SAOUHSC_00039 tRNA-dihydrouridine synthase, Staphylococcus aureus

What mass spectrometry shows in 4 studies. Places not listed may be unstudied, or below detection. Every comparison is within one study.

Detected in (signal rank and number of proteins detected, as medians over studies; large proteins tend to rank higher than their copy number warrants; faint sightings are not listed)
- cultured cells [no. 980 of 1500 (3 studies, 770 to 1100)]

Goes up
- monensin-resistant mutant 2 vs susceptible parent strain, in Staphylococcus aureus USA300 JE2 strains grown in Mueller-Hinton broth: 2.1-fold (n=2)
- monensin-resistant mutant 3 vs susceptible parent strain, in Staphylococcus aureus USA300 JE2 strains grown in Mueller-Hinton broth: 2.9-fold (n=2)
- monensin-resistant mutant 4 vs susceptible parent strain, in Staphylococcus aureus USA300 JE2 strains grown in Mueller-Hinton broth: 2.5-fold (n=2)

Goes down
- 3.13 µM I16 vs DMSO, stationary phase, in Staphylococcus aureus NCTC 8325 cultures in stationary growth phase: 1.7-fold (n=3)